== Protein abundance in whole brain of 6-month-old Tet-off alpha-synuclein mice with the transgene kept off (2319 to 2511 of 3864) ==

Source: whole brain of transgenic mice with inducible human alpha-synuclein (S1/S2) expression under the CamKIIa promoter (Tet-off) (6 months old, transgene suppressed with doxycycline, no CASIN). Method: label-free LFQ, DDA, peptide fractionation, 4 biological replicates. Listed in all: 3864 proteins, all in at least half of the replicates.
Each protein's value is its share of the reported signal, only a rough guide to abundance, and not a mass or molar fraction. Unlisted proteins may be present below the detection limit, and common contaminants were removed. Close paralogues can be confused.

2319. Acadm Medium-chain specific acyl-CoA dehydrogenase, mitochondrial [P45952] — 27 ppm
2320. Mapk9 Mitogen-activated protein kinase 9 [Q9WTU6] — 27 ppm
2321. Lsm4 U6 snRNA-associated Sm-like protein LSm4 [Q9QXA5] — 27 ppm, detected in 3 of 4
2322. Atp6ap1 V-type proton ATPase subunit S1 [Q9R1Q9] — 27 ppm
2323. Rac3 Ras-related C3 botulinum toxin substrate 3 [P60764] — 27 ppm
2324. Tubgcp2 Gamma-tubulin complex component 2 [Q921G8] — 27 ppm
2325. Mindy1 Ubiquitin carboxyl-terminal hydrolase MINDY-1 [Q76LS9] — 27 ppm
2326. Isca1 Iron-sulfur cluster assembly 1 homolog, mitochondrial [Q9D924] — 27 ppm
2327. Parva Alpha-parvin [Q9EPC1] — 27 ppm, detected in 3 of 4
2328. Uckl1 Uridine-cytidine kinase-like 1 [Q91YL3] — 27 ppm
2329. Ica1 Islet cell autoantigen 1 [P97411] — 27 ppm
2330. Znf207 BUB3-interacting and GLEBS motif-containing protein ZNF207 [Q9JMD0] — 27 ppm
2331. Fam107b Protein FAM107B [Q3TGF2] — 27 ppm
2332. Nadk2 NAD kinase 2, mitochondrial [Q8C5H8] — 27 ppm
2333. Srp68 Signal recognition particle subunit SRP68 [Q8BMA6] — 26 ppm
2334. Flnb Filamin-B [Q80X90] — 26 ppm
2335. Osbpl11 Oxysterol-binding protein-related protein 11 [Q8CI95] — 26 ppm
2336. Acss1 Acetyl-coenzyme A synthetase 2-like, mitochondrial [Q99NB1] — 26 ppm
2337. Ipo11 Importin-11 [Q8K2V6] — 26 ppm
2338. Scg5 Neuroendocrine protein 7B2 [P12961] — 26 ppm
2339. Ift22 Intraflagellar transport protein 22 homolog [Q9DAI2] — 26 ppm
2340. Cox17 Cytochrome c oxidase copper chaperone [P56394] — 26 ppm
2341. Tango2 Transport and Golgi organization 2 homolog [P54797] — 26 ppm
2342. Timm44 Mitochondrial import inner membrane translocase subunit TIM44 [O35857] — 26 ppm
2343. Dennd5b DENN domain-containing protein 5B [A2RSQ0] — 26 ppm
2344. Itch E3 ubiquitin-protein ligase Itchy [Q8C863] — 26 ppm
2345. Dusp28 Dual specificity phosphatase 28 [Q8BTR5] — 26 ppm
2346. Arid1a AT-rich interactive domain-containing protein 1A [A2BH40] — 26 ppm
2347. Armh3 Armadillo-like helical domain-containing protein 3 [Q6PD19] — 26 ppm
2348. Sgsm1 Small G protein signaling modulator 1 [Q8BPQ7] — 26 ppm
2349. Zranb2 Zinc finger Ran-binding domain-containing protein 2 [Q9R020] — 26 ppm
2350. Scg3 Secretogranin-3 [P47867] — 26 ppm
2351. Eif6 Eukaryotic translation initiation factor 6 [O55135] — 26 ppm
2352. Cstf2 Cleavage stimulation factor subunit 2 [Q8BIQ5] — 26 ppm
2353. Rab4a Ras-related protein Rab-4A [P56371] — 26 ppm
2354. Ogfr Opioid growth factor receptor [Q99PG2] — 26 ppm
2355. Sos1 Son of sevenless homolog 1 [Q62245] — 26 ppm
2356. Hbs1l HBS1-like protein [Q69ZS7] — 26 ppm
2357. Cep170b Centrosomal protein of 170 kDa protein B [Q80U49] — 26 ppm
2358. Cadm3 Cell adhesion molecule 3 [Q99N28] — 26 ppm
2359. Trappc1 Trafficking protein particle complex subunit 1 [Q5NCF2] — 26 ppm
2360. Dnajb2 DnaJ homolog subfamily B member 2 [Q9QYI5] — 26 ppm
2361. Sptb Spectrin beta chain, erythrocytic [P15508] — 26 ppm
2362. Sardh Sarcosine dehydrogenase, mitochondrial [Q99LB7] — 26 ppm
2363. Iah1 Isoamyl acetate-hydrolyzing esterase 1 homolog [Q9DB29] — 26 ppm
2364. Hs1bp3 HCLS1-binding protein 3 [Q3TC93] — 26 ppm
2365. Oxsm 3-oxoacyl-[acyl-carrier-protein] synthase, mitochondrial [Q9D404] — 26 ppm
2366. Hspa14 Heat shock 70 kDa protein 14 [Q99M31] — 26 ppm, detected in 3 of 4
2367. Tdrp Testis development-related protein [Q8C5P7] — 26 ppm
2368. Nck2 Cytoplasmic protein NCK2 [O55033] — 26 ppm
2369. Lgsn Lengsin [Q8CIX8] — 26 ppm, detected in 2 of 4
2370. FAM120A Constitutive coactivator of PPAR-gamma-like protein 1 [Q6A0A9] — 26 ppm
2371. Qrich1 Transcriptional regulator QRICH1 [Q3UA37] — 26 ppm
2372. Iscu Iron-sulfur cluster assembly enzyme ISCU [Q9D7P6] — 25 ppm
2373. Lrsam1 E3 ubiquitin-protein ligase LRSAM1 [Q80ZI6] — 25 ppm
2374. Chn1 N-chimaerin [Q91V57] — 25 ppm
2375. Hmox2 Heme oxygenase 2 [O70252] — 25 ppm
2376. Aamdc Mth938 domain-containing protein [Q8R0P4] — 25 ppm, detected in 2 of 4
2377. Cyp46a1 Cholesterol 24-hydroxylase [Q9WVK8] — 25 ppm
2378. Celf4 CUGBP Elav-like family member 4 [Q7TSY6] — 25 ppm
2379. Serpina1d Alpha-1-antitrypsin 1-4 [Q00897] — 25 ppm
2380. Lsm7 U6 snRNA-associated Sm-like protein LSm7 [Q9CQQ8] — 25 ppm, detected in 3 of 4
2381. Efl1 Elongation factor-like GTPase 1 [Q8C0D5] — 25 ppm
2382. Usp11 Ubiquitin carboxyl-terminal hydrolase 11 [Q99K46] — 25 ppm
2383. Slc44a1 Choline transporter-like protein 1 [Q6X893] — 25 ppm
2384. Commd8 COMM domain-containing protein 8 [Q9CZG3] — 25 ppm
2385. Chd4 Chromodomain-helicase-DNA-binding protein 4 [Q6PDQ2] — 25 ppm
2386. Clybl Citramalyl-CoA lyase, mitochondrial [Q8R4N0] — 25 ppm
2387. Zyg11b Protein zyg-11 homolog B [Q3UFS0] — 25 ppm
2388. Tial1 Nucleolysin TIAR [P70318] — 25 ppm
2389. Msto1 Protein misato homolog 1 [Q2YDW2] — 25 ppm
2390. Eef1e1 Eukaryotic translation elongation factor 1 epsilon-1 [Q9D1M4] — 25 ppm
2391. Trim32 E3 ubiquitin-protein ligase TRIM32 [Q8CH72] — 25 ppm
2392. Nceh1 Neutral cholesterol ester hydrolase 1 [Q8BLF1] — 25 ppm, detected in 3 of 4
2393. Cc2d1a Coiled-coil and C2 domain-containing protein 1A [Q8K1A6] — 25 ppm
2394. Stub1 E3 ubiquitin-protein ligase CHIP [Q9WUD1] — 25 ppm
2395. Ap3b1 AP-3 complex subunit beta-1 [Q9Z1T1] — 25 ppm
2396. Rbm39 RNA-binding protein 39 [Q8VH51] — 25 ppm
2397. Smarcb1 SWI/SNF-related matrix-associated actin-dependent regulator of chromatin subfamily B member 1 [Q9Z0H3] — 25 ppm
2398. Eif2b2 Translation initiation factor eIF2B subunit beta [Q99LD9] — 25 ppm
2399. Hap1 Huntingtin-associated protein 1 [O35668] — 25 ppm
2400. Mycbp c-Myc-binding protein [Q9EQS3] — 25 ppm, detected in 3 of 4
2401. Atat1 Alpha-tubulin N-acetyltransferase 1 [Q8K341] — 25 ppm
2402. Dguok Deoxyguanosine kinase, mitochondrial [Q9QX60] — 25 ppm
2403. Znrd2 Protein ZNRD2 [P56873] — 25 ppm
2404. Nptxr Neuronal pentraxin receptor [Q99J85] — 25 ppm
2405. Eif2b1 Translation initiation factor eIF2B subunit alpha [Q99LC8] — 25 ppm
2406. Lsamp Limbic system-associated membrane protein [Q8BLK3] — 25 ppm
2407. Cyld Ubiquitin carboxyl-terminal hydrolase CYLD [Q80TQ2] — 25 ppm
2408. Mvb12b Multivesicular body subunit 12B [Q6KAU4] — 25 ppm
2409. Gdpgp1 GDP-D-glucose phosphorylase 1 [Q3TLS3] — 24 ppm
2410. Agpat1 1-acyl-sn-glycerol-3-phosphate acyltransferase alpha [O35083] — 24 ppm, detected in 3 of 4
2411. Polr2b DNA-directed RNA polymerase II subunit RPB2 [Q8CFI7] — 24 ppm
2412. Pmpcb Mitochondrial-processing peptidase subunit beta [Q9CXT8] — 24 ppm
2413. Mob1b/Mob1a MOB kinase activator 1B [Q8BPB0] — 24 ppm, detected in 3 of 4
2414. Fam114a2 Protein FAM114A2 [Q8VE88] — 24 ppm
2415. Etnk1 Ethanolamine kinase 1 [Q9D4V0] — 24 ppm
2416. Eps8l2 Epidermal growth factor receptor kinase substrate 8-like protein 2 [Q99K30] — 24 ppm
2417. Grsf1 G-rich sequence factor 1 [Q8C5Q4] — 24 ppm
2418. Copz1 Coatomer subunit zeta-1 [P61924] — 24 ppm
2419. Cuedc2 CUE domain-containing protein 2 [Q9CXX9] — 24 ppm
2420. Otud7b OTU domain-containing protein 7B [B2RUR8] — 24 ppm
2421. Sh3kbp1 SH3 domain-containing kinase-binding protein 1 [Q8R550] — 24 ppm
2422. Rgs14 Regulator of G-protein signaling 14 [P97492] — 24 ppm
2423. Gale UDP-glucose 4-epimerase [Q8R059] — 24 ppm
2424. R3hdm2 R3H domain-containing protein 2 [Q80TM6] — 24 ppm
2425. Kif5a Kinesin heavy chain isoform 5A [P33175] — 24 ppm
2426. Tpr Nucleoprotein TPR [F6ZDS4] — 24 ppm
2427. Trappc2l Trafficking protein particle complex subunit 2-like protein [Q9JME7] — 24 ppm
2428. Rab8a Ras-related protein Rab-8A [P55258] — 24 ppm
2429. Eps15 Epidermal growth factor receptor substrate 15 [P42567] — 24 ppm
2430. Xpot Exportin-T [Q9CRT8] — 24 ppm
2431. Clint1 Clathrin interactor 1 [Q99KN9] — 24 ppm
2432. Osbpl2 Oxysterol-binding protein-related protein 2 [Q8BX94] — 24 ppm
2433. Bcar1 Breast cancer anti-estrogen resistance protein 1 [Q61140] — 24 ppm
2434. Ip6k1 Inositol hexakisphosphate kinase 1 [Q6PD10] — 24 ppm
2435. Acad8 Isobutyryl-CoA dehydrogenase, mitochondrial [Q9D7B6] — 24 ppm
2436. Smcr8 Guanine nucleotide exchange protein SMCR8 [Q3UMB5] — 24 ppm
2437. Praf2 PRA1 family protein 2 [Q9JIG8] — 24 ppm
2438. Sat2 Thialysine N-epsilon-acetyltransferase [Q6P8J2] — 24 ppm, detected in 3 of 4
2439. Szt2 KICSTOR complex protein SZT2 [A2A9C3] — 24 ppm, detected in 3 of 4
2440. Elac2 Zinc phosphodiesterase ELAC protein 2 [Q80Y81] — 24 ppm
2441. Ccdc92 Coiled-coil domain-containing protein 92 [Q8VDN4] — 24 ppm
2442. Mark3 MAP/microtubule affinity-regulating kinase 3 [Q03141] — 24 ppm
2443. U2af2 Splicing factor U2AF 65 kDa subunit [P26369] — 24 ppm
2444. Prxl2a Peroxiredoxin-like 2A [Q9CYH2] — 24 ppm
2445. Pi4ka Phosphatidylinositol 4-kinase alpha [E9Q3L2] — 24 ppm
2446. Vdac1 Non-selective voltage-gated ion channel VDAC1 [Q60932] — 24 ppm
2447. Usp24 Ubiquitin carboxyl-terminal hydrolase 24 [B1AY13] — 24 ppm
2448. Tpd52l1 Tumor protein D53 [O54818] — 24 ppm
2449. Fbxo3 F-box only protein 3 [Q9DC63] — 24 ppm
2450. Cnot9 CCR4-NOT transcription complex subunit 9 [Q9JKY0] — 24 ppm
2451. Rnf123 E3 ubiquitin-protein ligase RNF123 [Q5XPI3] — 24 ppm
2452. Pdpr Pyruvate dehydrogenase phosphatase regulatory subunit, mitochondrial [Q7TSQ8] — 23 ppm
2453. Ndel1 Nuclear distribution protein nudE-like 1 [Q9ERR1] — 23 ppm
2454. Cep170 Centrosomal protein of 170 kDa [Q6A065] — 23 ppm
2455. Clu Clusterin [Q06890] — 23 ppm
2456. Mast1 Microtubule-associated serine/threonine-protein kinase 1 [Q9R1L5] — 23 ppm
2457. Nucks1 Nuclear ubiquitous casein and cyclin-dependent kinase substrate 1 [Q80XU3] — 23 ppm
2458. Gtf2a1 Transcription initiation factor IIA subunit 1 [Q99PM3] — 23 ppm
2459. Scamp3 Secretory carrier-associated membrane protein 3 [O35609] — 23 ppm
2460. Ces1c Carboxylesterase 1C [P23953] — 23 ppm
2461. Ctdp1 RNA polymerase II subunit A C-terminal domain phosphatase [Q7TSG2] — 23 ppm
2462. Cluh Clustered mitochondria protein homolog [Q5SW19] — 23 ppm
2463. Rasgrp2 RAS guanyl-releasing protein 2 [Q9QUG9] — 23 ppm
2464. Elp2 Elongator complex protein 2 [Q91WG4] — 23 ppm
2465. Ccz1 Vacuolar fusion protein CCZ1 homolog [Q8C1Y8] — 23 ppm
2466. Tgm2 Protein-glutamine gamma-glutamyltransferase 2 [P21981] — 23 ppm
2467. Anapc4 Anaphase-promoting complex subunit 4 [Q91W96] — 23 ppm
2468. Meis2 Homeobox protein Meis2 [P97367] — 23 ppm
2469. Tkfc Triokinase/FMN cyclase [Q8VC30] — 23 ppm
2470. Cth Cystathionine gamma-lyase [Q8VCN5] — 23 ppm
2471. Tanc1 Protein TANC1 [Q0VGY8] — 23 ppm
2472. Nefh Neurofilament heavy polypeptide [P19246] — 23 ppm
2473. Apbb1 Amyloid beta precursor protein binding family B member 1 [Q9QXJ1] — 23 ppm
2474. Mturn Maturin [Q8CGA4] — 23 ppm
2475. Commd2 COMM domain-containing protein 2 [Q8BXC6] — 23 ppm
2476. Caprin1 Caprin-1 [Q60865] — 23 ppm
2477. Nt5c3b 7-methylguanosine phosphate-specific 5'-nucleotidase [Q3UFY7] — 23 ppm
2478. Cmtr1 Cap-specific mRNA (nucleoside-2'-O-)-methyltransferase 1 [Q9DBC3] — 23 ppm
2479. Acbd6 Acyl-CoA-binding domain-containing protein 6 [Q9D061] — 23 ppm
2480. Smpd1 Sphingomyelin phosphodiesterase [Q04519] — 23 ppm
2481. Bub3 Mitotic checkpoint protein BUB3 [Q9WVA3] — 23 ppm
2482. Gskip GSK3B-interacting protein [Q8BGR8] — 23 ppm
2483. Myo6 Unconventional myosin-VI [Q64331] — 23 ppm
2484. Hdac6 Protein deacetylase HDAC6 [Q9Z2V5] — 23 ppm
2485. Luc7l3 Luc7-like protein 3 [Q5SUF2] — 23 ppm
2486. Hlcs Biotin--protein ligase [Q920N2] — 23 ppm
2487. Rps6ka2 Ribosomal protein S6 kinase alpha-2 [Q9WUT3] — 23 ppm
2488. Ppp1r14b Protein phosphatase 1 regulatory subunit 14B [Q62084] — 23 ppm, detected in 3 of 4
2489. Btbd8 BTB/POZ domain-containing protein 8 [D3YUB6] — 23 ppm
2490. Wdr41 WD repeat-containing protein 41 [Q3UDP0] — 23 ppm, detected in 3 of 4
2491. Ppcs Phosphopantothenate--cysteine ligase [Q8VDG5] — 23 ppm
2492. Yrdc Threonylcarbamoyl-AMP synthase [Q3U5F4] — 23 ppm
2493. Zfr Zinc finger RNA-binding protein [O88532] — 23 ppm
2494. Tcea1 Transcription elongation factor A protein 1 [P10711] — 23 ppm
2495. Rmc1 Regulator of MON1-CCZ1 complex [Q8VC42] — 23 ppm
2496. Eif4ebp2 Eukaryotic translation initiation factor 4E-binding protein 2 [P70445] — 23 ppm, detected in 3 of 4
2497. Hemk2 Methyltransferase HEMK2 [Q6SKR2] — 23 ppm
2498. Sec24a Protein transport protein Sec24A [Q3U2P1] — 23 ppm
2499. Src Proto-oncogene tyrosine-protein kinase Src [P05480] — 23 ppm
2500. Vars2 Valine--tRNA ligase, mitochondrial [Q3U2A8] — 23 ppm
2501. Fermt3 Fermitin family homolog 3 [Q8K1B8] — 23 ppm
2502. Eif1ax Eukaryotic translation initiation factor 1A, X-chromosomal [Q8BMJ3] — 23 ppm
2503. Naa10 N-alpha-acetyltransferase 10 [Q9QY36] — 23 ppm
2504. Kcnab2 Voltage-gated potassium channel subunit beta-2 [P62482] — 23 ppm
2505. Appl2 DCC-interacting protein 13-beta [Q8K3G9] — 23 ppm
2506. Icam5 Intercellular adhesion molecule 5 [Q60625] — 23 ppm
2507. Pptc7 Protein phosphatase PTC7 homolog [Q6NVE9] — 23 ppm
2508. Ubac1 Ubiquitin-associated domain-containing protein 1 [Q8VDI7] — 23 ppm
2509. Tpm4 Tropomyosin alpha-4 chain [Q6IRU2] — 23 ppm
2510. Bles03 UPF0696 protein C11orf68 homolog [Q8VD62] — 23 ppm
2511. Itih3 Inter-alpha-trypsin inhibitor heavy chain H3 [Q61704] — 22 ppm